Protein content of common marmoset testis fragments after short ex vivo culture (solvent control) [1-412 of 2473]

Testes from young adult, sexually mature common marmosets were cut into equal fragments of about 50 mg. The fragments were incubated for six hours in culture medium containing ethanol, the solvent used for dexamethasone in the parallel treatment. The fragments contain seminiferous tubules with germ cells and Sertoli cells, the peritubular and interstitial tissue around them, and blood vessels.

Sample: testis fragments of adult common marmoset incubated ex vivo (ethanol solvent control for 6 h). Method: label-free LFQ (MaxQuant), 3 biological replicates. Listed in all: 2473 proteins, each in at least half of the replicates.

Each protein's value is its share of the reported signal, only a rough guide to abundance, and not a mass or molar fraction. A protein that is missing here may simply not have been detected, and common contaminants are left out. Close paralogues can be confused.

symbol	name	abundance (%)
ACTG1	Actin gamma 1	3.5
VIM	Vimentin	2.2
HSP90AA1	Heat shock protein HSP 90-alpha	2.2
TUBB4B	Tubulin beta chain	1.7
HSPA5	78 kDa glucose-regulated protein	1.6
ALB	Albumin	1.2
TUBA1B	Tubulin alpha chain	1.2
HIST2H2AC	Histone H2A	1.2
HSP90B1	Endoplasmin	1.2
H3F3A	Histone H3	1.1
HSPA2	Heat shock-related 70 kDa protein 2	1
LOC103792212	Histone H4	0.98
COL1A1	Collagen type I alpha 1 chain	0.96
PDIA3	Protein disulfide-isomerase	0.86
HSPA8	Heat shock cognate 71 kDa protein	0.85
GAPDH	Glyceraldehyde-3-phosphate dehydrogenase	0.85
LMNA	Lamin A/C	0.8
GSTM3	Glutathione S-transferase	0.78
HIST1H2BF	Histone H2B	0.71
EEF1A1	Elongation factor 1-alpha	0.69
ALDH2	Aldehyde dehydrogenase, mitochondrial	0.68
HSP90AB1	Heat shock protein HSP 90-beta	0.67
ACTA2	Actin, aortic smooth muscle	0.65
CALM3	Calmodulin	0.64
LOC100401662	ATP synthase subunit beta	0.58
YWHAE	14-3-3 protein epsilon	0.57
COL6A3	Collagen alpha-3(VI) chain isoform 4	0.55
HSPD1	60 kDa heat shock protein, mitochondrial	0.55
PPIA	Peptidyl-prolyl cis-trans isomerase	0.54
CALR	Calreticulin	0.51
MYH11	Myosin-11	0.47
ANXA2	Annexin	0.45
HIST1H1E	Histone H1.4	0.45
COL4A1	Collagen type IV alpha 1 chain	0.43
ERP29	Endoplasmic reticulum resident protein 29	0.41
ISYNA1	Inositol-3-phosphate synthase 1	0.4
HBB	Hemoglobin subunit beta	0.39
PKM	Pyruvate kinase	0.38
VCP	Transitional endoplasmic reticulum ATPase	0.37
PDIA4	Protein disulfide-isomerase A4	0.37
ATP5A1	ATP synthase subunit alpha	0.36
FBN1	Fibrillin-1	0.36
FLNA	Filamin-A isoform 1	0.35
LOC100394568	Histone H2A/H2B/H3 domain-containing protein	0.35
TPI1	Triosephosphate isomerase	0.35
CTSD	Cathepsin D	0.34
ENO1	Alpha-enolase	0.34
PEBP1	Phosphatidylethanolamine-binding protein 1	0.33
CLTC	Clathrin heavy chain	0.33
A0A5F4WAZ3	Prosaposin	0.33
HNRNPA2B1	Heterogeneous nuclear ribonucleoproteins A2/B1	0.32
LOC100414611	Histone H2A	0.3
PDIA6	Protein disulfide-isomerase A6	0.3
ALDOA	Fructose-bisphosphate aldolase	0.29
YWHAQ	14-3-3 protein theta	0.29
YWHAZ	14-3-3 protein zeta/delta	0.29
MYH9	Myosin-9	0.28
FDXR	NADPH:adrenodoxin oxidoreductase, mitochondrial	0.28
ACO2	Aconitate hydratase, mitochondrial	0.28
VCL	Vinculin	0.27
MDH2	Malate dehydrogenase	0.27
KIAA1210	KIAA1210	0.27
HNRNPK	Heterogeneous nuclear ribonucleoprotein K	0.27
HSPA9	Stress-70 protein, mitochondrial	0.26
LOC118145777	Ferritin	0.26
UBA1	E1 ubiquitin-activating enzyme	0.26
COL6A1	Collagen alpha-1(VI) chain	0.25
HYOU1	Hypoxia up-regulated protein 1	0.25
NPM1	Nucleophosmin	0.25
EEF2	Elongation factor 2	0.24
CCT2	T-complex protein 1 subunit beta	0.23
STIP1	Stress-induced-phosphoprotein 1	0.23
YWHAB	14-3-3 protein beta/alpha	0.23
COL1A2	Collagen alpha-2(I) chain	0.23
SPTAN1	Spectrin alpha chain, non-erythrocytic 1 isoform 3	0.23
LDHC	L-lactate dehydrogenase	0.22
HSPA4L	Heat shock 70 kDa protein 4L	0.22
TLN1	Talin-1	0.22
COL4A2	Collagen alpha-2(IV) chain preproprotein	0.22
LDHB	L-lactate dehydrogenase	0.22
LOC103788976	T-complex protein 1 subunit epsilon	0.22
P4HB	Protein disulfide-isomerase	0.22
G6PD	Glucose-6-phosphate 1-dehydrogenase	0.21
LRPAP1	Alpha-2-macroglobulin receptor-associated protein	0.21
PGD	6-phosphogluconate dehydrogenase, decarboxylating	0.21
HSPA4	Heat shock 70 kDa protein 4	0.2
HNRNPM	Heterogeneous nuclear ribonucleoprotein M	0.2
MDH1	Malate dehydrogenase	0.2
GANAB	Glucosidase II alpha subunit	0.2
CAND1	Cullin-associated NEDD8-dissociated protein 1	0.2
NID1	Nidogen-1	0.2
SPTBN1	Spectrin beta chain	0.2
PRDX6	Peroxiredoxin-6	0.19
GSTP1	glutathione transferase	0.19
MAP4	Microtubule-associated protein	0.19
CCT3	T-complex protein 1 subunit gamma	0.19
PARK7	protein deglycase	0.19
CYB5R3	NADH-cytochrome b5 reductase	0.19
ALDH1A1	Aldehyde dehydrogenase 1A1	0.19
LAMB2	Laminin subunit beta-2	0.18
PRDX4	thioredoxin-dependent peroxiredoxin	0.18
CFL1	Cofilin-1	0.18
TCP1	T-complex protein 1 subunit alpha	0.18
PRDX1	Peroxiredoxin-1	0.18
CCT8	T-complex protein 1 subunit theta	0.18
RAN	GTP-binding nuclear protein Ran	0.18
TKT	Transketolase	0.18
MFAP4	Microfibril associated protein 4	0.18
TPM2	Tropomyosin beta chain	0.18
AKAP12	A-kinase anchor protein 12 isoform 1	0.18
HBQ1_1	Alpha-globin	0.17
HNRNPU	Heterogeneous nuclear ribonucleoprotein U isoform b	0.17
EPHX1	Epoxide hydrolase	0.17
NCL	Nucleolin	0.17
HNRNPL	Heterogeneous nuclear ribonucleoprotein L isoform a	0.17
WDR1	WD repeat domain 1	0.16
LAMC1	Laminin subunit gamma-1	0.16
LOC100386441	Ubiquitin-ribosomal protein eS31 fusion protein	0.16
PFN1	Profilin	0.16
KPNB1	Importin subunit beta-1	0.16
CUL5	Cullin 5	0.16
PGAM1	Phosphoglycerate mutase	0.16
TUBB4A	Tubulin beta chain	0.16
COL6A2	Collagen alpha-2(VI) chain isoform 2C2	0.16
CSE1L	Exportin-2	0.16
HADHA	enoyl-CoA hydratase	0.15
HSPA6	Heat shock protein family A (Hsp70) member 6	0.15
GDI2	Rab GDP dissociation inhibitor	0.15
LOC100414705	Aldo-keto reductase family 1 member B1	0.15
ANXA6	Annexin	0.15
ATP1A1	Sodium/potassium-transporting ATPase subunit alpha	0.15
DYNC1H1	Dynein cytoplasmic 1 heavy chain 1	0.15
H2AFV	Histone H2A	0.15
HNRNPC	Heterogeneous nuclear ribonucleoproteins C1/C2 isoform b	0.15
HSPE1	10 kDa heat shock protein, mitochondrial	0.14
COL4A4	Collagen type IV alpha 4 chain	0.14
BCAP31	B-cell receptor-associated protein	0.14
PRKDC	DNA-dependent protein kinase catalytic subunit	0.14
AGA	Aspartylglucosaminidase	0.14
GSN	Gelsolin	0.14
PLEC	Plectin	0.14
HADH	3-hydroxyacyl-CoA dehydrogenase	0.14
HSPA1B	Heat shock 70 kDa protein 1A/1B	0.14
CCT6A	T-complex protein 1 subunit zeta	0.14
MYL6	Myosin light polypeptide 6	0.14
LOC100415579	GAGE domain-containing protein	0.14
PRELP	Prolargin	0.14
XRCC6	X-ray repair cross-complementing protein 6	0.13
HMGCS2	Hydroxymethylglutaryl-CoA synthase	0.13
CCT4	T-complex protein 1 subunit delta	0.13
ALDH6A1	methylmalonate-semialdehyde dehydrogenase (CoA acylating)	0.13
ACTN4	Alpha-actinin-4	0.13
PITRM1	Presequence protease, mitochondrial	0.13
SFPQ	Splicing factor proline and glutamine rich	0.13
LMNB2	Lamin-B2	0.13
HNRNPA3	Heterogeneous nuclear ribonucleoprotein A3	0.13
TUBB	Tubulin beta chain	0.13
H1-6	H1.6 linker histone, cluster member	0.12
NUDC	Nuclear migration protein nudC	0.12
SLC25A6	ADP/ATP translocase	0.12
PGK1	Phosphoglycerate kinase	0.12
CCT7	T-complex protein 1 subunit eta	0.12
CAP1	Adenylyl cyclase-associated protein	0.12
PABPC1	Polyadenylate-binding protein	0.12
PPA1	Inorganic pyrophosphatase	0.12
UGGT1	UDP-glucose glycoprotein glucosyltransferase 1	0.11
ANXA5	Annexin	0.11
PPIB	Peptidyl-prolyl cis-trans isomerase	0.11
YWHAG	14-3-3 protein gamma	0.11
ETFDH	Electron transfer flavoprotein-ubiquinone oxidoreductase	0.11
COL4A3	Collagen type IV alpha 3 chain	0.11
EIF4A1	ATP-dependent RNA helicase	0.11
HSPG2	Heparan sulfate proteoglycan 2	0.11
SOD1	Superoxide dismutase	0.11
ILF3	Interleukin enhancer binding factor 3	0.11
DDX17	RNA helicase	0.11
LOC100415175	Heterogeneous nuclear ribonucleoprotein A1	0.11
EPRS	Bifunctional glutamate/proline--tRNA ligase	0.11
AHCY	Adenosylhomocysteinase	0.11
A0A5F4WGZ4	E1 ubiquitin-activating enzyme	0.11
DHX9	RNA helicase	0.11
CS	Citrate synthase	0.1
UCHL1	Ubiquitin carboxyl-terminal hydrolase	0.1
COX5A	Cytochrome c oxidase subunit 5A, mitochondrial	0.1
SDHA	Succinate dehydrogenase [ubiquinone] flavoprotein subunit, mitochondrial	0.1
FTL	Ferritin	0.1
MATR3	Matrin 3	0.1
LONP1	Lon protease homolog, mitochondrial	0.1
HPRT1	Hypoxanthine phosphoribosyltransferase	0.1
PCBP1	Poly(RC)-binding protein 1	0.099
IMPA1	Inositol-1-monophosphatase	0.099
F6Y5L6	CSD domain-containing protein	0.099
ALDH5A1	Succinate-semialdehyde dehydrogenase	0.097
RPN1	Dolichyl-diphosphooligosaccharide--protein glycosyltransferase subunit 1	0.096
TF	Serotransferrin	0.096
TUFM	Elongation factor Tu	0.095
NCEH1	Neutral cholesterol ester hydrolase 1	0.094
APCS	Pentraxin family member	0.094
CYB5A	Cytochrome b5	0.094
ACAA1	3-ketoacyl-CoA thiolase, peroxisomal isoform a	0.094
PYGB	Alpha-1,4 glucan phosphorylase	0.094
CANX	Calnexin	0.092
IDH1	Isocitrate dehydrogenase	0.091
TPM3	Tropomyosin 3	0.091
PRKCSH	Glucosidase 2 subunit beta	0.09
LGALS1	Galectin	0.09
IPO5	Importin 5	0.089
KIF5B	Kinesin-like protein	0.088
LOC100394690	Hsc70-interacting protein	0.087
PDHB	Pyruvate dehydrogenase E1 component subunit beta	0.087
H1-5	H1.5 linker histone, cluster member	0.087
PSAT1	Phosphoserine aminotransferase	0.087
A0A5F4VVD0	Tubulin alpha chain	0.086
KTN1	Kinectin isoform d	0.086
XRCC5	X-ray repair cross-complementing protein 5	0.086
S100A11	Protein S100	0.085
LOC100386748	GAGE domain-containing protein	0.084
DDB1	DNA damage-binding protein 1	0.084
PARP1	Poly [ADP-ribose] polymerase	0.084
SCML2	Scm polycomb group protein like 2	0.083
RPLP2	Large ribosomal subunit protein P2	0.082
TMSB4Y	Thymosin beta	0.082
NASP	Nuclear autoantigenic sperm protein	0.081
HNRNPD	Heterogeneous nuclear ribonucleoprotein D	0.081
GPI	Glucose-6-phosphate isomerase	0.081
S100A6	Protein S100	0.08
RUVBL2	RuvB-like helicase	0.08
COL4A5	Collagen alpha-5(IV) chain isoform 1	0.079
DLD	Dihydrolipoyl dehydrogenase	0.079
HSPH1	Heat shock protein 105 kDa	0.078
PHGDH	D-3-phosphoglycerate dehydrogenase	0.078
CSTB	Cystatin-B	0.077
CLGN	Calmegin	0.077
RPSA	Small ribosomal subunit protein uS2	0.077
ALDH9A1	4-trimethylaminobutyraldehyde dehydrogenase	0.076
RNH1	Ribonuclease inhibitor	0.076
YWHAH	14-3-3 protein eta	0.076
GNB1	Guanine nucleotide-binding protein G(I)/G(S)/G(T) subunit beta-1	0.075
TRIM28	Transcription intermediary factor 1-beta	0.075
PPIF	Peptidyl-prolyl cis-trans isomerase	0.075
ATP2A2	Calcium-transporting ATPase	0.075
VDAC2	Voltage-dependent anion-selective channel protein 2	0.075
TGM2	Protein-glutamine gamma-glutamyltransferase 2	0.074
ASRGL1	Isoaspartyl peptidase/L-asparaginase	0.074
RPS8	40S ribosomal protein S8	0.073
USP5	Ubiquitin carboxyl-terminal hydrolase	0.072
EEF1D	Elongation factor 1-delta	0.072
CBX3	Chromobox 3	0.071
PHB1	Prohibitin	0.071
DCN	Decorin	0.071
EEF1G	Elongation factor 1-gamma	0.07
HNRNPF	Heterogeneous nuclear ribonucleoprotein F	0.07
ACO1	Cytoplasmic aconitate hydratase	0.07
GSTM1	Glutathione S-transferase	0.069
HMGB2	High mobility group protein B2	0.069
GOT2	Aspartate aminotransferase	0.069
GPX4	Phospholipid hydroperoxide glutathione peroxidase	0.068
TEX101	Testis expressed 101	0.068
HADHB	Trifunctional enzyme subunit beta, mitochondrial	0.068
ARHGDIA	Rho GDP-dissociation inhibitor 1	0.068
SUGP2	SURP and G-patch domain-containing protein 2	0.068
KHSRP	KH-type splicing regulatory protein	0.067
VDAC3	Voltage-dependent anion-selective channel protein 3	0.067
ME2	Malic enzyme	0.067
AIFM1	Apoptosis inducing factor mitochondria associated 1	0.067
MBOAT7	Lysophospholipid acyltransferase 7	0.066
ALDH7A1	aldehyde dehydrogenase (NAD(+))	0.065
ARF1	ADP-ribosylation factor	0.065
FHL1	Four and a half LIM domains 1	0.065
HMGB1	High mobility group protein B1	0.065
NDUFS1	NADH-ubiquinone oxidoreductase 75 kDa subunit, mitochondrial	0.065
LUM	Lumican	0.064
PTGES3	Prostaglandin E synthase 3	0.064
TOP2A	DNA topoisomerase 2	0.063
RUVBL1	RuvB-like helicase	0.063
PCBP2	K Homology domain-containing protein	0.063
TALDO1	Transaldolase	0.062
PSMD2	26S proteasome non-ATPase regulatory subunit 2	0.062
ACE2	Angiotensin-converting enzyme	0.062
FASN	Fatty acid synthase	0.062
RPS3A	Small ribosomal subunit protein eS1	0.061
COMT	Catechol O-methyltransferase	0.061
PRDX3	Thioredoxin-dependent peroxide reductase, mitochondrial	0.06
TPM1	Tropomyosin alpha-1 chain	0.06
GNB2L1	Small ribosomal subunit protein RACK1	0.06
ETFA	Electron transfer flavoprotein subunit alpha	0.06
TAGLN2	Transgelin	0.06
SRSF3	Serine/arginine-rich splicing factor 3	0.06
TPR	Nucleoprotein TPR	0.06
PPID	peptidylprolyl isomerase	0.06
CAPZB	F-actin-capping protein subunit beta	0.059
GPD1L	Glycerol-3-phosphate dehydrogenase	0.059
COL18A1	Collagen type XVIII alpha 1 chain	0.059
DDAH1	dimethylargininase	0.059
ATIC	Bifunctional purine biosynthesis protein ATIC	0.059
COTL1	Coactosin like F-actin binding protein 1	0.058
NME1	Nucleoside diphosphate kinase	0.058
ABAT	4-aminobutyrate aminotransferase, mitochondrial	0.058
LMNB1	Lamin B1	0.058
UQCRC1	Cytochrome b-c1 complex subunit 1, mitochondrial	0.058
NAP1L4	Nucleosome assembly protein 1-like 4	0.058
TCEB1	Elongin-C	0.058
DDX39B	Spliceosome RNA helicase DDX39B	0.058
MAPRE1	Microtubule-associated protein RP/EB family member 1	0.057
AKR1B10	Aldo-keto reductase family 1 member B10	0.057
LAMA1	Laminin subunit alpha 1	0.057
C22orf28	RNA-splicing ligase RtcB homolog	0.057
RPN2	Dolichyl-diphosphooligosaccharide--protein glycosyltransferase subunit 2	0.057
A0A8I3WR85	60S ribosomal protein L6	0.057
PSIP1	PC4 and SFRS1-interacting protein	0.057
DDX1	ATP-dependent RNA helicase	0.056
DDX4	RNA helicase	0.056
CTSZ	cathepsin X	0.056
FKBP1A	peptidylprolyl isomerase	0.056
HSPB1	Heat shock protein beta-1	0.056
PLIN3	Perilipin	0.056
CTPS1	CTP synthase	0.055
TCEB2	Transcription elongation factor B polypeptide 2 isoform a	0.055
GATM	Glycine amidinotransferase	0.055
LZTFL1	Leucine zipper transcription factor-like protein 1	0.055
SORD	Sorbitol dehydrogenase	0.055
UBE2N	Ubiquitin-conjugating enzyme E2 N	0.055
RANBP1	RAN binding protein 1	0.055
SEPT2	Septin	0.054
XPO1	Exportin 1	0.054
ATP5H	ATP synthase subunit d, mitochondrial	0.054
PPT1	Palmitoyl-protein thioesterase 1	0.054
ACTR3	Actin-related protein 3	0.054
TOMM34	Mitochondrial import receptor subunit TOM34	0.054
PDCD6IP	Programmed cell death 6-interacting protein isoform 1	0.054
LOC100389097	Cytochrome b-c1 complex subunit 2, mitochondrial	0.054
PTBP1	Polypyrimidine tract-binding protein 1	0.054
MYH10	Myosin-10 isoform 2	0.053
SYNE2	Spectrin repeat containing nuclear envelope protein 2	0.053
HSD17B4	Peroxisomal multifunctional enzyme type 2 isoform 2	0.053
SRSF1	Serine/arginine-rich splicing factor 1	0.053
EIF5A	Eukaryotic translation initiation factor 5A	0.053
H1F0	Histone H1.0	0.053
PPP2R1A	Protein phosphatase 2 scaffold subunit Aalpha	0.053
TAGLN	Transgelin	0.052
DLAT	Acetyltransferase component of pyruvate dehydrogenase complex	0.052
SLFN5	AP complex subunit beta	0.052
COL3A1	Collagen type III alpha 1 chain	0.052
STMN1	Stathmin	0.052
RPL3	Large ribosomal subunit protein uL3	0.051
REEP6	Receptor expression-enhancing protein	0.051
CLU	Clusterin	0.051
ASPN	Asporin	0.051
EPB41L2	Erythrocyte membrane protein band 4.1 like 2	0.051
SLC25A3	Solute carrier family 25 member 3	0.051
RAB1A	Ras-related protein Rab-1A	0.05
NAPA	Alpha-soluble NSF attachment protein	0.05
PFKM	ATP-dependent 6-phosphofructokinase	0.05
HNRPDL	Heterogeneous nuclear ribonucleoprotein D-like isoform b	0.05
TUBA1A	Tubulin alpha chain	0.05
YBX1	Y-box-binding protein 1	0.05
ANXA7	Annexin	0.049
F6QG08	Peroxiredoxin-5	0.049
RNPEP	Aminopeptidase B	0.049
TMSB10	Thymosin beta	0.049
CALD1	Caldesmon 1	0.049
MYL9	Myosin regulatory light polypeptide 9	0.049
SOD2	Superoxide dismutase [Mn], mitochondrial	0.048
DIABLO	Direct IAP-binding protein with low pI	0.048
STK31	Serine/threonine kinase 31	0.048
COX4I1	Cytochrome c oxidase subunit 4	0.048
RBBP4	RB binding protein 4, chromatin remodeling factor	0.048
IMMT	MICOS complex subunit MIC60	0.047
RPL13	60S ribosomal protein L13	0.047
ART3	NAD(P)(+)--arginine ADP-ribosyltransferase	0.047
SCCPDH	Saccharopine dehydrogenase-like oxidoreductase	0.047
ACTN1	Alpha-actinin-1	0.046
DYNLL2	Dynein light chain	0.046
ERLIN2	Erlin	0.046
FBLN5	Fibulin-5	0.046
HIBADH	3-hydroxyisobutyrate dehydrogenase	0.045
RPLP0	60S acidic ribosomal protein P0	0.045
VAPA	Vesicle-associated membrane protein-associated protein A	0.045
FBP1	Fructose-1,6-bisphosphatase 1	0.045
ATP5PO	ATP synthase peripheral stalk subunit OSCP, mitochondrial	0.045
DBI	Acyl-CoA-binding protein	0.045
SUMO2	Small ubiquitin like modifier 2	0.044
NONO	Non-POU domain containing octamer binding	0.044
RAB11B	Ras-related protein Rab-11B	0.044
DNAJA2	DnaJ heat shock protein family (Hsp40) member A2	0.044
MYO6	Unconventional myosin-VI	0.043
PHB2	Prohibitin	0.043
IVD	Isovaleryl-CoA dehydrogenase, mitochondrial	0.043
HSD17B12	Very-long-chain 3-oxoacyl-CoA reductase	0.043
PGM2	Phosphoglucomutase-2	0.043
PIWIL1	Piwi-like protein 1 isoform 1	0.043
PDHA1	Pyruvate dehydrogenase E1 component subunit alpha	0.043
GSR	Glutathione reductase, mitochondrial	0.043
PDK3	Protein-serine/threonine kinase	0.043
LRPPRC	Leucine rich pentatricopeptide repeat containing	0.042
LOC103795690	Large ribosomal subunit protein uL18	0.042
HNRNPUL2	Heterogeneous nuclear ribonucleoprotein U-like protein 2	0.042
AKAP4	A-kinase anchoring protein 4	0.042
PPP1CB	Serine/threonine-protein phosphatase	0.041
MCCC1	Methylcrotonyl-CoA carboxylase subunit 1	0.041
RAP1B	small monomeric GTPase	0.041
CISD1	CDGSH iron sulfur domain 1	0.041
ERH	Enhancer of rudimentary homolog	0.041
TJP1	Tight junction protein 1	0.041
EFHD2	EF-hand domain family member D2	0.041
RPS12	40S ribosomal protein S12	0.041
PPM1G	Protein phosphatase 1G	0.041
LAMP1	Lysosomal associated membrane protein 1	0.041
SYNCRIP	Heterogeneous nuclear ribonucleoprotein Q isoform 1	0.041
DDOST	Dolichyl-diphosphooligosaccharide--protein glycosyltransferase 48 kDa subunit	0.041
SEC22B	Vesicle-trafficking protein SEC22b	0.04
OGDH	2-oxoglutarate dehydrogenase complex component E1	0.04

The testis-enriched chaperone HSPA2, which is made in germ cells, ranks among the most abundant proteins, and so do inositol-3-phosphate synthase ISYNA1 and glutathione S-transferase GSTM3. Smooth muscle actin, myosin-11 and several collagens probably come from the contractile peritubular layer, the basement membranes and vessel walls. Albumin and hemoglobin reflect blood retained in the tissue. The values are each protein's share of the total protein signal, not absolute amounts, and the three replicates come from three animals.